Protein changes in anaerobic Zymomonas mobilis ZM4 grown with 0.8 M ethanol

Zymomonas mobilis ZM4, an alphaproteobacterium that makes ethanol from glucose via the Entner–Doudoroff pathway, was cultured anaerobically in glucose minimal medium supplemented with 0.8 M ethanol, alongside cultures without added ethanol. Cells were collected at mid-exponential growth and their whole-cell proteomes compared by label-free LC–MS/MS. High ethanol concentrations fluidize membranes and slow growth, so this tests how the bacterium tolerates its own product.

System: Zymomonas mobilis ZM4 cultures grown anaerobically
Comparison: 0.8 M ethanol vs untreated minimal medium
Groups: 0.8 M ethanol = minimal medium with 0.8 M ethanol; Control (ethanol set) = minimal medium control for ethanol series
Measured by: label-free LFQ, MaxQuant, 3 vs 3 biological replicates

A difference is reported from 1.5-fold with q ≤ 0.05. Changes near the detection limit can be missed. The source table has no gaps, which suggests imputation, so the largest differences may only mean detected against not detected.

Of 1432 proteins tested, 119 were higher and 108 lower in “0.8 M ethanol” than in “Control (ethanol set)”.

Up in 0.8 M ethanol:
ZMO1449 (Mannitol dehydrogenase domain protein); 10-fold
ZMO0101 (NAD-dependent epimerase/dehydratase); 7.2-fold
ZMO0919 (diguanylate cyclase); 3.2-fold
ZMO0889 (Aldose 1-epimerase); 3.2-fold
ZMO0085 (Methyl-accepting chemotaxis sensory transducer); 3-fold
ZMO1705 (Thioredoxin domain protein); 2.9-fold
ZMO0290 (DUF445 domain-containing protein); 2.7-fold
ZMO0318 (Short-chain dehydrogenase/reductase SDR); 2.6-fold
ZMO1033 (Cyclopropane-fatty-acyl-phospholipid synthase); 2.6-fold
ZMO0394 (Uncharacterized protein); 2.6-fold
ZMO1576 (Short-chain dehydrogenase/reductase SDR); 2.5-fold
ZMO1040 (TonB-dependent receptor); 2.5-fold
ZMO0059 (Glycerate kinase); 2.5-fold
ZMO0937 (Aromatic-amino-acid transaminase); 2.5-fold
ZMO0174 (SnoaL); 2.5-fold
ZMO0026 (Sel1 domain protein repeat-containing protein); 2.5-fold
ZMO0888 (Resolvase domain protein); 2.4-fold
ZMO1485 (Deoxyguanosinetriphosphate triphosphohydrolase); 2.3-fold
ZMO1162 (histidine kinase); 2.3-fold
ZMO1373 (Uncharacterized protein); 2.3-fold
ZMO1424; 2.3-fold
ZMO0456 (Ferredoxin); 2.3-fold
ZMOp108; 2.2-fold
ZMO2041; 2.2-fold
ZMO1010 (Cytoplasmic protein); 2.1-fold
ZMO1950 (Aminotransferase); 2.1-fold
ZMO0635 (Flagellar motor switch protein FliG); 2.1-fold
ZMOp222; 2.1-fold
ZMO0632; 2.1-fold
ZMO1047 (Phosphate-binding protein PstS); 2-fold
ZMO0880 (histidine kinase); 2-fold
ZMO1325 (Nucleotide-binding protein ZMO1325); 2-fold
ZMO1196 (Major facilitator superfamily MFS_1); 2-fold
ZMO0922 (Helix-turn-helix domain-containing protein); 2-fold
ZMO1065 (Phage shock protein C, PspC); 2-fold
ZMO0179 (fructose-bisphosphate aldolase); 1.9-fold
ZMO1992 (Carboxymethylenebutenolidase); 1.9-fold
adhB (Alcohol dehydrogenase 2); 1.9-fold
ZMO0070 (Glutaredoxin, GrxB family); 1.9-fold
grpE (Protein GrpE); 1.9-fold
ZMO1135 (Peptidase U62 modulator of DNA gyrase); 1.8-fold
ZMO1164 (Phosphate regulon transcriptional regulatory protein PhoB); 1.8-fold
uvrA (UvrABC system protein A); 1.8-fold
ZMO1242 (Uncharacterized protein ZMO1242); 1.8-fold
ZMOp327; 1.8-fold
ZMO1853 (Dihydrodipicolinate synthetase); 1.7-fold
ZMO1673 (Aldo/keto reductase); 1.7-fold
ZMO1109 (Tetratricopeptide repeat protein); 1.7-fold
ZMOp204; 1.7-fold
ZMO0921 (Uncharacterized protein); 1.7-fold
trpR (NAD(P)H dehydrogenase (quinone)); 1.7-fold
ZMO1387 (Two component transcriptional regulator, winged helix family); 1.7-fold
ZMO1998; 1.7-fold
ZMO1772 (NAD(P)H quinone oxidoreductase, PIG3 family); 1.7-fold
ZMO1704 (Peptidase S16 lon domain protein); 1.7-fold
hslV (ATP-dependent protease subunit HslV); 1.7-fold
ZMO1283 (Transcriptional regulator, LacI family); 1.7-fold
ZMO1184 (Electron transfer flavoprotein-ubiquinone oxidoreductase); 1.7-fold
ZMO0637 (Flagellum-specific ATP synthase); 1.7-fold
ZMO0753 (Glutaredoxin); 1.7-fold
ZMO1547 (Transcriptional regulator, TetR family); 1.7-fold
ZMO0636 (Flagellar assembly protein FliH); 1.7-fold
ZMO0989 (Heat shock protein Hsp20); 1.7-fold
ZMO1374 (NAD-dependent epimerase/dehydratase); 1.7-fold
ZMO0234 (Probable periplasmic serine endoprotease DegP-like); 1.7-fold
ZMO0062 (Aldo/keto reductase); 1.7-fold
ZMO0916 (Heavy metal transport/detoxification protein); 1.6-fold
ZMO0490 (Oligopeptidase B); 1.6-fold
ZMO1603 (Beta-lactamase hydrolase-like protein phosphatase-like domain-containing protein); 1.6-fold
ZMO1806 (Acetyltransferase); 1.6-fold
ZMO1063 (Phage shock protein A, PspA); 1.6-fold
ZMO1489 (3-deoxy-D-manno-octulosonate cytidylyltransferase); 1.6-fold
ZMO1466 (Alpha/beta hydrolase fold protein); 1.6-fold
mutM (Formamidopyrimidine-DNA glycosylase); 1.6-fold
ZMO0313 (L-2-amino-thiazoline-4-carboxylic acid hydrolase-like protein); 1.6-fold
ZMO0247 (Heat shock protein HslVU, ATPase subunit HslU); 1.6-fold
ZMO1352 (Inner membrane protein YbhL); 1.6-fold
rpoH (RNA polymerase sigma factor RpoH); 1.6-fold
ZMO1334 (YceI family protein); 1.6-fold
ZMO0631 (Sigma54 specific transcriptional regulator, Fis family); 1.6-fold
ZMO0818 (6-carboxy-5,6,7,8-tetrahydropterin synthase); 1.6-fold
ZMO0258 (histidine kinase); 1.6-fold
ZMO1993 (Alcohol dehydrogenase GroES domain protein); 1.6-fold
ZMO0722 (Endothelin-converting enzyme 1); 1.6-fold
adhA (Alcohol dehydrogenase 1); 1.6-fold
ZMO1177 (Regulatory protein VirG); 1.6-fold
ZMO1721 (Glyoxalase/bleomycin resistance protein/dioxygenase); 1.6-fold
ZMO1211 (Pyridine nucleotide-disulfide oxidoreductase dimerization region); 1.6-fold
ZMO1415 (Scaffold protein Nfu/NifU); 1.6-fold
ZMO0327 (Sulfurtransferase); 1.6-fold
ZMO0215 (5-formyltetrahydrofolate cyclo-ligase); 1.6-fold
ZMO1522 (TonB-dependent receptor); 1.6-fold
ZMO0443 (Ribonucleoside-diphosphate reductase subunit beta); 1.6-fold
dnaJ (Chaperone protein DnaJ); 1.6-fold
ZMO0912 (DUF885 domain-containing protein); 1.6-fold
pdhB (Pyruvate dehydrogenase E1 component subunit beta); 1.6-fold
rnc (Ribonuclease 3); 1.6-fold
ZMOp223; 1.6-fold
murA (UDP-N-acetylglucosamine 1-carboxyvinyltransferase); 1.6-fold
ZMO1392 (DUF2141 domain-containing protein); 1.6-fold
ZMO0038; 1.6-fold
glmS (Glutamine--fructose-6-phosphate aminotransferase [isomerizing]); 1.5-fold
ruvB (Holliday junction branch migration complex subunit RuvB); 1.5-fold
ZMO0980 (Beta sliding clamp); 1.5-fold
ZMO0487 (HpcH/HpaI aldolase); 1.5-fold
ZMO0760 (Glyoxalase/bleomycin resistance protein/dioxygenase); 1.5-fold
ZMO0001 (TonB-dependent receptor plug); 1.5-fold
ZMO0486 (FAS1-like dehydratase domain-containing protein); 1.5-fold
ZMO1569 (Pyruvate formate-lyase-activating enzyme); 1.5-fold
ZMO0236 (Iron-sulfur cluster carrier protein); 1.5-fold
ZMO0945 (Aldose 1-epimerase); 1.5-fold
ZMO1873 (Glutaredoxin); 1.5-fold
ZMO0801 (Secretion protein HlyD family protein); 1.5-fold
ZMO1690 (Chaperone DnaJ domain protein); 1.5-fold
ZMO0485 (Acyl-CoA dehydrogenase domain protein); 1.5-fold
ZMO0644 (Flagellar motor switch protein FliN); 1.5-fold
ZMO0341 (Short-chain dehydrogenase/reductase SDR); 1.5-fold
ZMO0405 (ATP-dependent Clp protease, ATP-binding subunit clpA); 1.5-fold
rnhB (Ribonuclease HII); 1.5-fold

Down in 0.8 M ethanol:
ZMO2031; 13-fold
ZMO1814; 5.9-fold
ZMO1461 (Aminoglycoside phosphotransferase); 4.3-fold
ZMO1815 (TonB-dependent siderophore receptor); 3.8-fold
ZMO1932 (Uncharacterized protein); 3.8-fold
ZMO1012 (Uncharacterized protein); 3.7-fold
ZMO0687 (Thiamine pyrophosphate protein TPP binding domain protein); 3.4-fold
ZMO1475 (TonB-dependent receptor plug); 3.4-fold
ZMO0565 (ATP-dependent helicase HrpB); 2.9-fold
ZMO0560 (Aminotransferase class I and II); 2.8-fold
ZMO1261 (Extracellular solute-binding protein family 3); 2.8-fold
ZMO1260 (TonB-dependent receptor); 2.7-fold
ZMO0387 (Phage major head protein); 2.7-fold
ZMO0561 (TonB-dependent receptor plug); 2.6-fold
ZMO1276 (Uncharacterized protein); 2.6-fold
ZMO1976 (Secreted protein); 2.4-fold
ZMO0902 (TonB-dependent receptor); 2.4-fold
nifH (Nitrogenase iron protein); 2.4-fold
ZMO1890 (Mitochondrial processing peptidase-like protein); 2.4-fold
ZMO0361 (Transporter); 2.4-fold
ZMO1462 (Thiamine pyrimidine synthase); 2.3-fold
ZMO1428 (Diacylglycerol kinase catalytic region); 2.2-fold
queA (S-adenosylmethionine:tRNA ribosyltransferase-isomerase); 2.2-fold
ZMOp126; 2.1-fold
ZMO1417 (DEAD/DEAH box helicase domain protein); 2.1-fold
ZMO1265 (Metal-binding protein); 2.1-fold
pth (Peptidyl-tRNA hydrolase); 2.1-fold
ZMO1531; 2.1-fold
ZMO1712 (Peptidyl-prolyl cis-trans isomerase); 2-fold
ZMO1294 (Sugar isomerase (SIS)); 2-fold
ZMO0508 (GCN5-related N-acetyltransferase); 2-fold
ZMO2023 (peptidoglycan lytic exotransglycosylase); 2-fold
ZMO1231 (Single-stranded-DNA-specific exonuclease RecJ); 2-fold
rimP (Ribosome maturation factor RimP); 2-fold
shc (Squalene--hopene cyclase); 1.9-fold
ZMO0371 (Aspartate racemase); 1.9-fold
ZMO1511 (DUF4167 domain-containing protein); 1.9-fold
ZMO0652 (Flagellar secretion chaperone FliS); 1.9-fold
ZMO1870 (Probable nicotinate-nucleotide pyrophosphorylase [carboxylating]); 1.9-fold
sacB (Levansucrase); 1.9-fold
ZMO1745 (Methionine synthase); 1.9-fold
ZMO0884; 1.9-fold
ZMO1264 (Mandelate racemase/muconate lactonizing protein); 1.8-fold
ZMO0221 (Transcriptional regulator, CarD family); 1.8-fold
ZMO0137 (Sel1 domain protein repeat-containing protein); 1.8-fold
ZMO1892 (Lipoprotein); 1.8-fold
dapE (Succinyl-diaminopimelate desuccinylase); 1.8-fold
dxs2 (1-deoxy-D-xylulose-5-phosphate synthase 2); 1.8-fold
ZMO1127 (tRNA-dihydrouridine synthase); 1.8-fold
phoC (Acid phosphatase); 1.8-fold
ilvC (Ketol-acid reductoisomerase (NADP(+))); 1.8-fold
ZMO1754 (Aldehyde Dehydrogenase); 1.8-fold
ZMO1463 (TonB-dependent receptor); 1.8-fold
thiC (Phosphomethylpyrimidine synthase); 1.8-fold
ZMO1295; 1.7-fold
miaB (tRNA-2-methylthio-N(6)-dimethylallyladenosine synthase); 1.7-fold
rpmA (Large ribosomal subunit protein bL27); 1.7-fold
ZMO0979 (TonB-dependent receptor); 1.7-fold
ZMO1355 (ABC transporter related protein); 1.7-fold
ZMO0505 (Uncharacterized RNA pseudouridine synthase ZMO0505); 1.7-fold
ZMO0003; 1.7-fold
murD (UDP-N-acetylmuramoylalanine--D-glutamate ligase); 1.7-fold
rpmB (Large ribosomal subunit protein bL28); 1.7-fold
rplB (Large ribosomal subunit protein uL2); 1.7-fold
ZMO0582 (tetrahydrofolate synthase); 1.7-fold
uppS (Isoprenyl transferase); 1.7-fold
truB (tRNA pseudouridine synthase B); 1.7-fold
ZMO1403 (Peptidase M23); 1.6-fold
rpsQ (Small ribosomal subunit protein uS17); 1.6-fold
ZMO1000; 1.6-fold
purQ (Phosphoribosylformylglycinamidine synthase subunit PurQ); 1.6-fold
ZMOp129; 1.6-fold
rplX (Large ribosomal subunit protein uL24); 1.6-fold
tsf (Elongation factor Ts); 1.6-fold
ZMO0776 (Methyltransferase type 12); 1.6-fold
ZMO1996; 1.6-fold
infC (Translation initiation factor IF-3); 1.6-fold
ZMO1140 (Acetolactate synthase small subunit); 1.6-fold
ZMO1593 (Peptidase M61 domain protein); 1.6-fold
tsaD (tRNA N6-adenosine threonylcarbamoyltransferase); 1.6-fold
rplR (Large ribosomal subunit protein uL18); 1.6-fold
ZMO1129 (Uncharacterized protein); 1.6-fold
ZMO1871; 1.6-fold
ZMO1672 (Uncharacterized protein); 1.6-fold
ZMO1369 (Agmatine deiminase); 1.6-fold
ZMO1699 (Exodeoxyribonuclease III Xth); 1.6-fold
ZMO1933 (Type I restriction modification DNA specificity domain-containing protein); 1.6-fold
ZMO0784; 1.6-fold
ZMO1746 (Methionine synthase); 1.5-fold
ZMO1439 (Nitrilase/cyanide hydratase and apolipoprotein N-acyltransferase); 1.5-fold
ZMO0027; 1.5-fold
ZMO1934 (N-6 DNA methylase); 1.5-fold
rplL (Large ribosomal subunit protein bL12); 1.5-fold
ZMO1068 (Preprotein translocase subunit SecD); 1.5-fold
rplW (Large ribosomal subunit protein uL23); 1.5-fold
ZMO0153 (Probable transcriptional regulatory protein ZMO0153); 1.5-fold
ZMO0244 (Histone family protein DNA-binding protein); 1.5-fold
ZMO0128 (TonB-dependent receptor); 1.5-fold
ZMO1798 (30S ribosomal protein S1); 1.5-fold
ZMO1317 (Thymidylate kinase); 1.5-fold
dxs1 (1-deoxy-D-xylulose-5-phosphate synthase 1); 1.5-fold
ZMO0190 (Transcriptional regulator, RpiR family); 1.5-fold
hisE (Phosphoribosyl-ATP pyrophosphatase); 1.5-fold
ZMO2017 (Capsule biosynthesis phosphatase); 1.5-fold
ZMO0004; 1.5-fold
tdk (Thymidine kinase); 1.5-fold
ZMO1327 (Phosphocarrier, HPr family); 1.5-fold
ZMO1507; 1.5-fold

Many TonB-dependent outer-membrane receptors are among the decreased proteins, while the mannitol dehydrogenase-domain protein ZMO1449 and the epimerase/dehydratase ZMO0101 are the most increased. Cyclopropane fatty acid synthase rises about 2.6-fold, in line with a change in membrane lipid composition.